Bos taurus Eukaryotic translation initiation factor 4 gamma 1 (EIF4G1)

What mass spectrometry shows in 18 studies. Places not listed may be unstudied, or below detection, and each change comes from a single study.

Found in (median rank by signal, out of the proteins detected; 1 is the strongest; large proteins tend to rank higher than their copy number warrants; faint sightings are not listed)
- MDBK cells — no. 41 of 3100 (1 study)
- MDBK cells (Bos taurus with Caprine alphaherpesvirus 1) — no. 47 of 3100 (1 study)
- rumen epithelium — no. 120 of 3000 (1 study)
- 4-6 cell embryo — no. 210 of 1600 (1 study)
- 8-12 cell embryo — no. 210 of 1600 (1 study)
- blastocyst — no. 280 of 2200 (2 studies, 180 to 380)
- myoblasts — no. 440 of 4800 (1 study)
- testis — no. 600 of 4400 (1 study)
- kidney — no. 660 of 5200 (1 study)
- embryo — no. 400 of 1700 (1 study)
- arcuate nucleus — no. 860 of 4300 (1 study)
- anterior pituitary — no. 810 of 3800 (1 study)
- granulosa cells — no. 870 of 4100 (1 study)
- submandibular gland — no. 800 of 3100 (1 study)
- corpus luteum — no. 630 of 1700 (1 study)
- endometrial epithelial cells — no. 640 of 1700 (1 study)
- oocytes — no. 510 of 840 (1 study)
- peripheral blood lymphocytes — no. 840 of 1900 (1 study)
- cumulus cells — no. 1100 of 2100 (1 study)

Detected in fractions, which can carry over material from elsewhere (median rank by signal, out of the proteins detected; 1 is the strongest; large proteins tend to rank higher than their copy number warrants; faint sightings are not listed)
- lens cortex, insoluble fraction — no. 270 of 1200 (1 study)

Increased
- pools of 4 in vivo-developed embryos from Holstein donor cows; blastocyst vs 8-12 cell stage: 2.9× (n=4)
- peripheral blood lymphocytes of cows whose calves had bovine neonatal pancytopenia (immune deviant phenotype); pokeweed mitogen (48 h) vs unstimulated, in BNP immune deviant cows: 2.5× (n=2)

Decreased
- primary bovine myoblast lines derived from skeletal muscle and expanded in culture; conventional differentiation medium vs undifferentiated myoblasts in myoblast medium: 1.9× (n=2)

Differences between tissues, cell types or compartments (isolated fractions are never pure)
- insoluble fraction of lens cortex fiber cells from bovine lenses; outer cortex region 1 vs outer cortex region 2: 1.8× higher (n=4)
- insoluble fraction of lens cortex fiber cells from bovine lenses; outer cortex region 2 vs inner cortex: 4.7× higher (n=4)